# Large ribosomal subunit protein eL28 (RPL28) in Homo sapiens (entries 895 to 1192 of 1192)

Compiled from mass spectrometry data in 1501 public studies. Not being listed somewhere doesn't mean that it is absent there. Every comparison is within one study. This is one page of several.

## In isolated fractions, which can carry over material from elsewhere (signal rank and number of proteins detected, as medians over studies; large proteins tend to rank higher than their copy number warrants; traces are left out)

- HEK293F cells, cytoplasm — rank 270 of 5700 (1 study)
- AMO-1 cells, cell surface — rank 190 of 2600 (3 studies, 65 to 300)
- MRC-5 cells, membranes — rank 200 of 2800 (1 study)
- HL-60 cells, nucleus — rank 160 of 1900 (1 study)
- REH cells, cell surface — rank 180 of 2300 (1 study)
- MCF-12F cells, mitochondria — rank 180 of 2100 (1 study)
- breast cancer bone metastatic cells, Dact1 condensates — rank 130 of 1100 (1 study)
- Kelly cells, plasma membrane — rank 230 of 3400 (1 study)
- NGP cells, plasma membrane — rank 310 of 5500 (1 study)
- KE-37 cells, centrosomes — rank 240 of 3000 (1 study)
- LoVo cells, extracellular vesicles — rank 190 of 2000 (1 study)
- AC16 cells, extracellular vesicles — rank 200 of 2000 (1 study)
- RPE-1 cells, cell-derived extracellular matrix — rank 150 of 1200 (1 study)
- SK-BR-3 cells, membranes — rank 220 of 2500 (1 study)
- apoptotic bodies, extracellular vesicles — rank 210 of 2200 (1 study)
- iPSC-derived cardiac fibroblast matrix, decellularized extracellular matrix — rank 340 of 5700 (1 study)
- HEK293 cells, extracellular vesicles — rank 120 of 770 (1 study)
- MDA-MB-231 cells, mitochondria — rank 210 of 2100 (1 study)
- MCF7 cells, cytosol — rank 140 of 810 (1 study)
- glioblastoma cells, mitochondria-associated membranes — rank 430 of 7500 (1 study)
- MDA-MB-231 cells, nucleus — rank 340 of 4600 (1 study)
- iPSC-derived astrocytes, extracellular vesicles (Homo sapiens with JC polyomavirus) — rank 300 of 3600 (1 study)
- PNT2 cells, membranes — rank 280 of 3000 (1 study)
- liver, microsomes — rank 310 of 3800 (1 study)
- neuroblastoma xenograft, plasma membrane — rank 330 of 4300 (1 study)
- U2OS cells, nucleus — rank 250 of 2300 (2 studies, 160 to 340)
- MM.1S cells, cell surface — rank 290 of 2900 (1 study)
- OE21 cells, culture medium — rank 190 of 1200 (1 study)
- NLF cells, plasma membrane — rank 360 of 4300 (1 study)
- UM-UC-3 cells, extracellular matrix — rank 140 of 650 (1 study)
- IMR-5 cells, plasma membrane — rank 380 of 4500 (1 study)
- colorectal cancer cell lines, culture medium — rank 370 of 4100 (1 study)
- RPE1 cells, DNA-protein cross-links — rank 270 of 2200 (1 study)
- BEAS-2B cells, cytoplasm — rank 370 of 3800 (1 study)
- T47D cells, mitochondria — rank 270 of 2100 (1 study)
- HEK293T cells, polyG inclusions — rank 140 of 520 (1 study)
- MIA PaCa-2 cells, membranes — rank 300 of 2300 (1 study)
- MDA-MB-231 cells, cytosol — rank 400 of 4200 (1 study)
- kidney organoids, cellular fraction — rank 400 of 4100 (1 study)
- substantia nigra, neuromelanin granules — rank 280 of 1800 (1 study)
- circulating angiogenic cells, culture medium — rank 220 of 1100 (1 study)
- MDA-MB-231 cells, membranes — rank 440 of 4300 (1 study)
- HF-TERT fibroblasts, cell surface (Homo sapiens with human cytomegalovirus) — rank 280 of 1700 (1 study)
- MOLM-14 cells, extracellular vesicles — rank 360 of 2800 (1 study)
- OMM2.5 cells, extracellular vesicles — rank 270 of 1600 (1 study)
- RL95-2 cells, extracellular vesicles — rank 260 of 1400 (1 study)
- BLaER1 cells, chromatin — rank 470 of 4800 (1 study)
- NBL-S cells, plasma membrane — rank 490 of 4800 (1 study)
- PANC-1 cells, cell surface — rank 270 of 1400 (1 study)
- HCT116 cells, cytoplasm — rank 400 of 3200 (1 study)
- HEK293 cells, exported nanoparticle-condensate complexes — rank 360 of 2500 (1 study)
- fibroblasts, organelles — rank 580 of 6700 (1 study)
- C91/PL cells, virions (Homo sapiens with Human T-lymphotropic virus 1) — rank 330 of 2100 (1 study)
- fibroblasts, organelles (Homo sapiens with Murine respirovirus) — rank 590 of 6700 (1 study)
- Huh7 cells, cytoplasm — rank 550 of 5700 (1 study)
- kidney organoids, extracellular matrix — rank 440 of 3500 (1 study)
- stomach, ultrafiltrate below 10 kDa — rank 310 of 1700 (1 study)
- foreskin fibroblasts, nucleus — rank 510 of 4500 (1 study)
- cancer-associated fibroblasts, culture medium — rank 500 of 4100 (1 study)
- T24 cells, extracellular matrix — rank 230 of 880 (1 study)
- brain microvascular endothelial cells, extracellular vesicles — rank 310 of 1500 (1 study)
- HEK293F cells, nucleus — rank 570 of 5100 (1 study)
- lung fibroblasts, extracellular matrix — rank 230 of 850 (1 study)
- PLB-985 cells, extracellular vesicles (Homo sapiens with Aspergillus fumigatus) — rank 310 of 1500 (1 study)
- HIPEC cells, extracellular vesicles (Homo sapiens with Human betaherpesvirus 5) — rank 390 of 2300 (1 study)
- breast fibroblasts, extracellular vesicles — rank 280 of 1100 (1 study)
- pancreatic stellate cells, culture medium — rank 380 of 2100 (1 study)
- LAPC-4 cells, extracellular vesicles — rank 630 of 5600 (1 study)
- U937 cells, culture medium — rank 380 of 2100 (1 study)
- KG-1a cells, SMA-resistant membranes — rank 440 of 2700 (1 study)
- SK-N-BE(2)-C cells, plasma membrane — rank 600 of 4900 (1 study)
- Jurkat cells, extracellular vesicles — rank 480 of 3100 (2 studies, 310 to 650)
- pancreatic cancer cell lines, culture medium — rank 560 of 4100 (1 study)
- neuroblastoma tumoroids, culture medium — rank 310 of 1200 (1 study)
- HCT116 cells, membranes — rank 490 of 3100 (2 studies, 400 to 580)
- MDA-MB-231 cells, extracellular vesicles — rank 400 of 2000 (4 studies, 85 to 570)
- metastatic melanoma tissue, extracellular vesicles — rank 690 of 6000 (1 study)
- liver, low-speed pellet — rank 550 of 3600 (1 study)
- U2OS cells, chromatin — rank 550 of 3600 (2 studies, 390 to 720)
- PLB-985 cells, extracellular vesicles — rank 350 of 1400 (1 study)
- KM12L4a cells, culture medium — rank 500 of 2700 (1 study)
- KBM-7 cells, chromatin — rank 540 of 3200 (1 study)
- HaCaT cells, culture medium — rank 350 of 1300 (1 study)
- fibroblasts, mitochondria-enriched membranes — rank 540 of 3100 (1 study)
- HCT116 cells, mitochondria — rank 510 of 2700 (1 study)
- lung cancer cell lines, culture medium — rank 630 of 4100 (1 study)
- brain microvascular endothelial cells, extracellular vesicles (Homo sapiens with Escherichia coli) — rank 340 of 1200 (1 study)
- HCT116 cells, nucleus — rank 580 of 3500 (3 studies, 340 to 810)
- HT-29 cells, extracellular vesicles — rank 480 of 2300 (1 study)
- PC-3 cells, membranes — rank 680 of 4600 (1 study)
- iPSC-derived astrocytes, extracellular vesicles — rank 610 of 3600 (1 study)
- A549 cells, early endosomes (Homo sapiens with Influenza A virus) — rank 870 of 7400 (1 study)
- HEK293 cells, cytosol — rank 610 of 3500 (1 study)
- HIPEC cells, extracellular vesicles — rank 490 of 2200 (1 study)
- virions (Human betaherpesvirus 5 with Homo sapiens) — rank 500 of 2300 (2 studies, 480 to 520)
- HAP1 cells, mitochondria — rank 550 of 2700 (1 study)
- fetal cortex cerebroids, soluble ECM fraction — rank 550 of 2800 (1 study)
- Caco-2 cells, membranes — rank 540 of 2600 (1 study)
- K562 cells, mitochondria — rank 590 of 3100 (1 study)
- SK-N-AS cells, plasma membrane — rank 700 of 4400 (1 study)
- NB-EBC1 cells, plasma membrane — rank 760 of 5000 (1 study)
- cerebral cortex, synaptoneurosomes — rank 800 of 5400 (1 study)
- HCT116 cells, extracellular vesicles — rank 480 of 1800 (1 study)
- A549 cells, culture medium — rank 420 of 1400 (1 study)
- umbilical vein endothelial cells, mitochondria (Homo sapiens with Acinetobacter baumannii) — rank 580 of 2600 (1 study)
- cerebral cortex, microvessels — rank 910 of 6100 (1 study)
- HEK293T cells, mitochondria — rank 620 of 2700 (2 studies, 620 to 630)
- U2OS cells, mitochondria-enriched membranes — rank 760 of 3900 (1 study)
- HD-MB03 cells, nucleus — rank 570 of 2200 (1 study)
- angular gyrus, sarkosyl-insoluble fraction — rank 1100 of 7500 (1 study)
- HAP1 cells, nucleus — rank 610 of 2400 (1 study)
- T128 cells, cell surface — rank 650 of 2800 (1 study)
- HBEC34-KT cells, culture medium — rank 900 of 5000 (1 study)
- Huh7 cells, nucleus — rank 840 of 4200 (1 study)
- BEAS-2B cells, nucleus — rank 770 of 3600 (1 study)
- K562 cells, NP-40-soluble fraction — rank 950 of 5400 (1 study)
- PANC-1 cells, extracellular vesicles — rank 650 of 2500 (1 study)
- HEK293T cells, FUS droplets — rank 640 of 2400 (1 study)
- SU-DHL-5 cells, chromatin — rank 760 of 3400 (1 study)
- HEK293 cells, mitochondria — rank 770 of 3400 (5 studies, 150 to 1000)
- HEK293T cells, lysosomes — rank 720 of 2700 (1 study)
- lung adenocarcinoma cell lines, membranes — rank 660 of 2200 (1 study)
- Expi293F cells, extracellular vesicles — rank 750 of 2900 (1 study)
- MDA-MB-231 cells, culture medium — rank 770 of 3000 (1 study)
- MEG-01 cells, secretome — rank 690 of 2300 (1 study)
- RPE1 cells, chromatin — rank 1000 of 4600 (1 study)
- iPSC-derived cortical neurons, insoluble fraction — rank 850 of 3200 (1 study)
- HEK293 cells, soluble fraction — rank 990 of 4200 (1 study)
- iPSC-derived motor neurons, synaptosomes — rank 890 of 3300 (1 study)
- umbilical vein endothelial cells, mitochondria — rank 840 of 2900 (1 study)
- ascites, extracellular vesicles — rank 880 of 2900 (1 study)
- bronchial epithelial cells, mucus — rank 1000 of 4000 (1 study)
- nasal epithelial cells, mucus — rank 1100 of 4000 (1 study)
- fibroblasts, nucleus — rank 1500 of 6600 (1 study)
- angular gyrus, Sarkosyl-soluble fraction — rank 1200 of 4000 (1 study)
- fibroblasts, nucleus (Homo sapiens with Murine respirovirus) — rank 1600 of 6600 (1 study)
- A549 cells, late endosomes (Homo sapiens with Influenza A virus) — rank 1800 of 7200 (1 study)

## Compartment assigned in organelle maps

- ribosome — Flp-In 293 cells, U2OS cells, SGBS adipocytes, THP-1 cells, CFBE41o- cells

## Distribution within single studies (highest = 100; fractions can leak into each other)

- thyroid cancer cells 100, pleura cancer cell lines 91, kidney cancer cell lines 84, stomach cancer cell lines 78, down to autonomic ganglia cancer cell lines 33
- hepatocytes 100, hepatic stellate cells 68, liver sinusoidal endothelial cells 56, Kupffer cells 28
- BEL-1 cells cell surface 100, SEM cells cell surface 86, TOM-1 cells cell surface 73, RS4;11 cells cell surface 65, down to REH cells cell surface 47
- SD-1 cells 100, MOLM-13 cells 75, EOL-1 cells 75, HEL92.1.7 cells 73, down to OCI-AML3 cells 44
- KYSE-270 cells 100, SU.86.86 cells 84, COR-L24 cells 41, TT cells 40
- MKN cells 100, NUGC cells 58
- pelvis 100, vertebra 49, skull 30
- stromal vascular fraction 100, white adipose tissue 62, adipocytes 49
- SW1990 cells 100, MIA PaCa-2 cells 47, PANC-1 cells 47, Panc 10.05 cells 40, down to AsPC-1 cells 28
- NCI-H1437 cells culture medium 100, NCI-H1975 cells culture medium 44, NCI-H23 cells culture medium 39
- pancreatic stellate cells 100, PANC-1 and stellate cell co-culture 12, PANC-1 cells 11
- pancreatic stellate cells 100, PANC-1 cells 20, PANC-1 and stellate cell co-culture 15
- bone marrow reticulocytes 100
- fractions of neural stem cells: cytosol 100, whole 92, nucleus 41
- fractions of HEK293T cells: microsomes 100, REEP5-positive ER membrane vesicles 27, whole 18
- fractions of HEK293T cells: microsomes 100, SEC61b-positive ER membrane vesicles 27, whole 11
- fractions of MDA-MB-231 cells: small extracellular vesicles 100, blebbisomes 53, motile vesicles 39, large extracellular vesicles 33

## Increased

- PeS-9 (4 µM, 48 h) vs DMSO vehicle [human 22Rv1 prostate cancer cells]: 2.6× (n=3)
- BRAF inhibitor-resistant vs sensitive A375 cells [human A375 melanoma cells]: 2.6× (n=3)
- EBV infection (2 days) vs uninfected [primary B cells isolated from human peripheral blood and cultured]: 1.3× (n=3)
- EBV infection (4 days) vs uninfected [primary B cells isolated from human peripheral blood and cultured]: 1.6× (n=3)
- EBV infection (7 days) vs uninfected [primary B cells isolated from human peripheral blood and cultured]: 1.5× (n=3)
- EBV infection (14 days) vs uninfected [primary B cells isolated from human peripheral blood and cultured]: 1.4× (n=3)
- EBV infection (28 days) vs uninfected [primary B cells isolated from human peripheral blood and cultured]: 1.3× (n=3)
- development group (neonates and infants) vs children and adults [brain microvessels isolated from post-mortem human cortex]: 1.9× (n=10)
- IL-1β vs vehicle control [human HaCaT keratinocyte cell pellets]: 1.7× (n=5)
- MG132 vs DMSO in cysteine-free medium [human HEK293T cells]: 1.6× (n=4)
- HNF4A DNA-binding domain deletion vs wild type, at day 16 [immature hepatocytes (day 16 of differentiation) derived from human embryonic stem cells]: 2.3× (n=4)
- sodium butyrate plus IL-5 (5 days) vs undifferentiated [human HL-60 clone 15 cells]: 1.6× (n=4)
- 50 µM mitragynine (24 h) vs DMSO vehicle [human HT-29 colorectal adenocarcinoma cells]: 2.3× (n=5)
- MERS-CoV infection (24 h) vs mock [human Huh7 hepatoma cells]: 1.5× (n=3)
- iPSC 201B7 vs parental dermal fibroblasts [human induced pluripotent stem cells 201B7 vs human dermal fibroblasts HDF1388 in culture]: 3.4× (n=3)
- JC polyomavirus infection (day 14) vs mock infection [small extracellular vesicles from the supernatant of human iPSC-derived astrocytes]: 1.9× (n=4)
- JC polyomavirus infection (day 21) vs mock infection [small extracellular vesicles from the supernatant of human iPSC-derived astrocytes]: 2× (n=4)
- JC polyomavirus infection (day 28) vs mock infection [small extracellular vesicles from the supernatant of human iPSC-derived astrocytes]: 1.6× (n=4)
- day 21 of differentiation vs day 0 iPSCs [human Ff-I01 iPSCs differentiated into hepatocyte-like cells in 2D culture]: 1.5× (n=3)
- erdafitinib-resistant vs parental [human JMSU1 bladder cancer cells]: 1.7× (n=3)
- heat shock (1 h recovery) vs mock shock [NP-40-soluble proteins of human K562 cells]: 1.3× (n=3)
- heat shock (2 h recovery) vs mock shock [NP-40-soluble proteins of human K562 cells]: 1.3× (n=3)
- heat shock (3 h recovery) vs mock shock [NP-40-soluble proteins of human K562 cells]: 1.3× (n=3)
- aortic valve stenosis vs mitral valve regurgitation [left ventricular myocardial tissue of human adults]: 2× (n=17)
- severe alcohol-related hepatitis vs healthy liver [RIPA-insoluble protein fraction of human liver tissue]: 3.1× (n=11)
- severe alcohol-related hepatitis vs alcohol-related cirrhosis [RIPA-insoluble protein fraction of human liver tissue]: 2.2× (n=11)
- fibrotic honeycomb airways vs non-fibrotic control airways [airway cells laser-microdissected from human lung tissue sections]: 1.6× (n=6)
- formalin-fixed paraffin-embedded vs fresh frozen preservation [WHO grade I meningioma tumour tissue from patients]: 2.1× (n=8)
- PMA (96 h) vs untreated [human MO3.13 oligodendroglial cell line]: 2.9× (n=3)
- IGF1 supplementation vs none, day 3 of differentiation [primary human myotubes differentiated in culture from skeletal muscle myoblasts in serum-free medium]: 1.6× (n=4)
- 48 h after enzymatic dissociation vs undissociated monolayer [human induced pluripotent stem cell-derived retinal pigment epithelium monolayers]: 1.6× (n=3)
- Semliki Forest virus infection vs mock [human THP-1 cells]: 2.5× (n=4)
- prostratin vs untreated [human U1 promonocytic cells latently infected with HIV-1]: 1.3× (n=3)

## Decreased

- term vs second trimester gestation [extracellular vesicles isolated from human amniotic fluid]: 2.2× (n=6)
- prototypic OROV BeAn infection vs mock [brain organoids derived from human induced pluripotent stem cells]: 3× (n=3)
- novel reassortant OROV infection vs mock [brain organoids derived from human induced pluripotent stem cells]: 2.3× (n=3)
- BT-549 triple-negative breast cancer cells vs non-tumorigenic MCF-10A cells [human BT-549 breast cancer cells vs human MCF-10A breast epithelial cells]: 1.6× (n=9)
- TWS119 (7 µmol/L) vs DMSO [chronically stimulated human primary CD8+ T cells expanded in culture]: 5.3× (n=3)
- day 25 vs day 0 of differentiation [human cerebral organoids derived from stem cells]: 1.3× (n=4)
- day 43 vs day 0 of differentiation [human cerebral organoids derived from stem cells]: 1.6× (n=4)
- day 70 vs day 0 of differentiation [human cerebral organoids derived from stem cells]: 2.2× (n=4)
- day 120 vs day 0 of differentiation [human cerebral organoids derived from stem cells]: 2.1× (n=4)
- colorectal adenocarcinoma vs matched benign colonic mucosa [colorectal adenocarcinoma tissue of colorectal cancer patients vs colonic mucosa of colorectal cancer patients]: 1.7× (n=15)
- cortical organoids (IDMA medium) vs undifferentiated iPSCs [10-week cortical organoids differentiated from human induced pluripotent stem cells vs human induced pluripotent stem cells (UCLiOO017-A-1 line)]: 2.2× (n=3)
- FBL knockdown vs scrambled control, 96 h [cultured human cells]: 1.3× (n=3)
- embryoid body differentiation vs undifferentiated stem cells [embryoid bodies differentiated from human H9 embryonic stem cells vs human H9 embryonic stem cells]: 1.4× (n=3)
- embryoid body differentiation vs undifferentiated stem cells [embryoid bodies differentiated from human HS980 embryonic stem cells vs human HS980 embryonic stem cells]: 1.4× (n=3)
- Barrett's esophagus vs normal esophagus [esophageal biopsies from humans]: 1.8× (n=5)
- heat shock vs control [crude chromatin fraction of human HEK293 cells]: 2× (n=3)
- HNF4A DNA-binding domain deletion vs wild type, at day 9 [hepatic progenitor cells (day 9 of differentiation) derived from human embryonic stem cells]: 1.6× (n=4)
- poliovirus (3 h) vs mock [polysomes isolated from human Huh7 cells]: 2.5× (n=3)
- poliovirus (4 h) vs mock [polysomes isolated from human Huh7 cells]: 1.6× (n=3)
- day 7 vs day 0 of differentiation [human imBMEP-A immortalized bone marrow erythroid progenitor cells]: 1.7× (n=8)
- Ngn2-induced neurons (18 days) vs hiPSCs [human hiPSC-derived Ngn2-induced neurons vs human hiPSCs]: 2.2× (n=2)
- day 2 vs day 0 of neuronal differentiation [H9 human embryonic stem cells differentiating into induced neurons by NGN2 induction]: 1.4× (n=2)
- day 4 vs day 0 of neuronal differentiation [H9 human embryonic stem cells differentiating into induced neurons by NGN2 induction]: 1.7× (n=2)
- day 6 vs day 0 of neuronal differentiation [H9 human embryonic stem cells differentiating into induced neurons by NGN2 induction]: 1.8× (n=2)
- day 8 vs day 0 of neuronal differentiation [H9 human embryonic stem cells differentiating into induced neurons by NGN2 induction]: 1.7× (n=2); this study has 2 more such comparisons
- 9 days of differentiation vs undifferentiated iPSCs [human iPSC-derived NGN2-induced glial-free excitatory neurons (igNeurons) differentiated from iPSCs]: 3.4× (n=3)
- day 40 neurons vs undifferentiated iPSCs [human iPSC-derived NGN2-induced glial-free excitatory neurons (igNeurons) differentiated from iPSCs]: 6.6× (n=3)
- day 7 of neuronal induction vs undifferentiated iPSCs [human iPSC-derived cells carrying doxycycline-inducible NGN2, cultured feeder-free]: 1.7× (n=3)
- day 14 of neuronal induction vs undifferentiated iPSCs [human iPSC-derived cells carrying doxycycline-inducible NGN2, cultured feeder-free]: 1.6× (n=3)
- day 17 of differentiation vs day 0 [human induced pluripotent stem cells differentiated into keratinocytes in culture]: 1.5× (n=5)
- day 10 of neuronal differentiation vs undifferentiated iPSCs [human KOLF2.1J iPSCs differentiated into neurons in culture]: 3× (n=5)
- day 14 of neuronal differentiation vs undifferentiated iPSCs [human KOLF2.1J iPSCs differentiated into neurons in culture]: 3.4× (n=5)
- day 21 of neuronal differentiation vs undifferentiated iPSCs [human KOLF2.1J iPSCs differentiated into neurons in culture]: 2.8× (n=5)
- day 5 vs day 0 of doxycycline-induced NGN3 differentiation [human NGN3-inducible iPSC-derived neurons (NGN3m line) differentiated in culture]: 1.5× (n=3)
- day 5 vs day 3 of doxycycline-induced NGN3 differentiation [human NGN3-inducible iPSC-derived neurons (NGN3m line) differentiated in culture]: 1.6× (n=3)
- apical-out suspension culture vs Matrigel culture, both in differentiation medium for 6 days [human jejunal enteroids derived from adult stem cells]: 2× (n=4)
- differentiation day 1 (24 h) vs proliferating myoblasts (day -1) [immortalized human KM155C25 skeletal muscle satellite cells]: 1.4× (n=3)
- differentiation day 2 (48 h) vs proliferating myoblasts (day -1) [immortalized human KM155C25 skeletal muscle satellite cells]: 1.3× (n=3)
- differentiation day 3 (72 h) vs proliferating myoblasts (day -1) [immortalized human KM155C25 skeletal muscle satellite cells]: 1.8× (n=3)
- differentiation day 4 (96 h) vs proliferating myoblasts (day -1) [immortalized human KM155C25 skeletal muscle satellite cells]: 1.9× (n=3)
- day 15 of differentiation vs day 0, wild type [human LUHMES cells differentiated towards neurons in culture]: 2× (n=3)
- co-culture with neural progenitor cells vs spheroids alone [human MCF-7 breast cancer cells FACS-sorted from 3D spheroids]: 1.6× (n=4)
- palbociclib (7 days) vs DMSO, in serum-containing medium [human MDA-MB-231 breast cancer cells]: 1.6× (n=2)
- palbociclib (7 days) vs DMSO [serum-free culture medium of human MDA-MB-231 breast cancer cells]: 1.7× (n=3)
- MDA-MB-231 triple-negative breast cancer cells vs non-tumorigenic MCF-10A cells [human MDA-MB-231 breast cancer cells vs human MCF-10A breast epithelial cells]: 1.6× (n=9)
- 100 nM crenolanib vs DMSO control [extracellular vesicles secreted by human MOLM-14 acute myeloid leukemia cells]: 2.9× (n=3)
- 10 nM crenolanib plus 50 nM HPI-1 vs DMSO control [extracellular vesicles secreted by human MOLM-14 acute myeloid leukemia cells]: 2.7× (n=3)
- 3D neurosphere culture vs 2D monolayer culture [iPSC-derived neural stem cells from human donors]: 1.6× (n=5)
- day 21 neural stem cells vs day 0 iPSCs [3D neural stem cell spheroids derived from human SBAD2 iPSCs by neural induction vs human SBAD2 induced pluripotent stem cells]: 2.6× (n=5)
- pancreatic ductal adenocarcinoma vs normal [formalin-fixed paraffin-embedded pancreas tissue from people]: 2.7× (n=9)
- 5 uM brequinar (24 h) vs DMSO [human PaTu-8902 pancreatic cancer cells]: 1.6× (n=3)
- 500 nM brequinar (7 days) vs DMSO [human PaTu-8902 pancreatic cancer cells]: 1.7× (n=3)
- 5 uM brequinar (7 days) vs DMSO [human PaTu-8902 pancreatic cancer cells]: 2.6× (n=3)
- 5 uM brequinar (24 h) vs DMSO [human PaTu-8988T pancreatic cancer cells]: 1.3× (n=3)
- ZNF217 knockout vs wild type [human RC-K8 lymphoma cell clones]: 1.5× (n=4)
- day 8 vs day 0 of neuronal induction, 2D culture [human ReNcell neural stem cells differentiated into neurons]: 1.5× (n=2)
- day 18 vs day 0 of neuronal induction, 2D culture [human ReNcell neural stem cells differentiated into neurons]: 1.5× (n=2)
- retinoic acid (7 days) vs vehicle [human SH-SY5Y neuroblastoma cells]: 1.7× (n=3)
- differentiated vs undifferentiated, wild type [human SH-SY5Y neuroblastoma cells]: 1.7× (n=3)
- retinoic acid in 10% FBS for 6 days vs undifferentiated [human SH-SY5Y neuroblastoma cells]: 1.8× (n=3)
- retinoic acid then retinoic acid plus TPA in 10% FBS for 6 days vs undifferentiated [human SH-SY5Y neuroblastoma cells]: 2.1× (n=3)
- retinoic acid in 3% FBS for 6 days vs undifferentiated [human SH-SY5Y neuroblastoma cells]: 1.7× (n=3)
- retinoic acid then retinoic acid plus TPA in 3% FBS for 6 days vs undifferentiated [human SH-SY5Y neuroblastoma cells]: 1.7× (n=3)
- 2 days after wounding vs 1 day after wounding [full-thickness skin biopsies from leg wounds of healthy older adults]: 1.7× (n=14)
- PIK3R2 siRNA vs nonspecific siRNA [human SKOV3 ovarian cancer cells]: 1.9× (n=3)
- FB23-2 (8 µM, 24 h) vs DMSO [patient-derived SU-DIPGXIII diffuse midline glioma cells]: 2.1× (n=3)
- oxaliplatin vs untreated, both with scramble siRNA [human SW620 colorectal cancer cells]: 3.6× (n=3)
- oxaliplatin vs untreated, both with OGT knockdown [human SW620 colorectal cancer cells]: 5.5× (n=3)
- Pladienolide B (1.5 nM, 48 h) vs untreated [human SW620 colorectal adenocarcinoma cells]: 1.3× (n=3)
- TNF plus Smac mimetic plus IDN-6556 (3 h) vs untreated [culture supernatant of human U937 cells]: 2.1× (n=4)
- DON plus prostratin vs untreated [human U937 promonocytic cells]: 1.3× (n=3)
- reconditioning with whole blood vs decellularized [tissue-engineered human veins]: 1.9× (n=15)
- aging vs control [human WI-38 fibroblast cells]: 1.3×
- miR-141 overexpression vs scrambled control [human WPMY-1 prostate stromal cells]: 1.9× (n=3)

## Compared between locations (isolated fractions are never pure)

- late vs early endosomes, infected without amphotericin B [Homo sapiens A549 cells]: 2.4× lower (n=3)
- primary adipocytes vs stromal vascular fraction [Homo sapiens]: 1.8× lower (n=7)
- P3 subpopulation vs unfractionated bulk sEVs [Homo sapiens cardiac progenitor cells extracellular vesicles]: 1.8× lower (n=4)
- nucleus vs cytosol, resting cells [Homo sapiens CD4+ T cells]: 2.4× lower (n=3)
- membrane/organelle fraction vs cytosol, resting cells [Homo sapiens CD4+ T cells]: 2.2× lower (n=3)
- nucleus vs cytoplasm in mock-infected cells [Homo sapiens cultured cells]: 2× higher (n=4)
- cultured fibroblasts vs cultured keratinocytes [Homo sapiens]: 2.3× higher (n=5)
- supermeres vs extracellular vesicle pellet, 3D culture [conditioned medium of human DiFi colorectal cancer cells]: quantified only in EV pellet 3D (n=3)
- fibroblastic foci vs IPF alveoli [laser-capture microdissected formalin-fixed lung tissue from humans]: 1.5× higher (n=12)
- fibroblasts vs iPSCs [Homo sapiens]: 1.5× lower (n=3)
- foreskin fibroblasts vs HS980 embryonic stem cells [Homo sapiens]: 1.4× lower (n=3)
- nuclear vs cytoplasmic fraction, mock-infected [Homo sapiens foreskin fibroblasts]: 1.6× lower (n=3)
- plasma membrane vs crude membrane in hCMEC/D3 cells [Homo sapiens hCMEC/D3 cells]: 1.6× lower (n=3)
- nuclear fraction vs cytoplasmic fraction [Homo sapiens HEK293F cells]: 1.8× lower (n=4)
- microsomes vs cell lysate [human HEK293T cells expressing cleavable epitope-tagged REEP5]: 5.5× higher (n=3)
- microsomes vs cell lysate [human HEK293T cells expressing cleavable epitope-tagged SEC61b]: 8.5× higher (n=3)
- low-density vs normal-density neutrophils, both from G-CSF-treated donors [Homo sapiens]: 2.7× higher (n=6)
- MoVes vs small EVs [extracellular vesicles from human MDA-MB-231 breast cancer cells]: 2.5× lower (n=3)
- nucleus vs whole cell input [human neural stem cells]: 2.3× lower (n=4)
- nucleus vs cytosol [human neural stem cells]: 2.5× lower (n=4)
- islets vs exocrine tissue, non-pregnant [Homo sapiens]: 2.6× lower (n=6)
- stroma vs tumor epithelium [Homo sapiens]: 1.9× lower (n=15)
- skull vs pelvis [Homo sapiens]: 2.6× lower (n=15)
- small extracellular vesicles vs cell lysate [human SW480 colorectal cancer cells]: 9.6× lower (n=3)
- large extracellular vesicles vs cell lysate [human SW480 colorectal cancer cells]: 7.8× lower (n=3)
- large extracellular vesicles vs cell lysate [human SW620 colorectal cancer cells]: 12× lower (n=3)
- fibroblast-like synoviocytes vs mesenchymal stromal cells [Homo sapiens]: 1.6× lower (n=5)
- whole adipose tissue vs stromal vascular fraction [Homo sapiens]: 1.5× lower (n=7)

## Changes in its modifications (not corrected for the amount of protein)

- S115 phosphorylation (P46779): activation for 15 min vs unstimulated [human Jurkat T cells]: 1.8× lower (n=3)
- S115 phosphorylation (P46779): activation for 6 h vs unstimulated [human Jurkat T cells]: 1.6× higher (n=3)
- S115 phosphorylation (P46779): activation for 18 h vs unstimulated [human Jurkat T cells]: 1.7× lower (n=3)
- S115 phosphorylation (P46779): 18 nM carfilzomib (24 h) vs DMSO [human MM.1S multiple myeloma cells]: 7.3× higher (n=3)
- S92 phosphorylation (P46779): USP7 inhibitor (2 h) vs untreated [human retinal pigment epithelial cells]: 1.9× higher (n=3)
- S92 phosphorylation (P46779): USP7 inhibitor (4 h) vs untreated [human retinal pigment epithelial cells]: 2.2× higher (n=2)
- S92 phosphorylation (P46779): okadaic acid vs untreated [human retinal pigment epithelial cells]: 1.3× higher (n=3)
- Y25 tyrosine phosphorylation (P46779): CSK inhibitor (15 min) vs DMSO [human DOHH2 B-cell lymphoma cells]: 2× higher (n=3)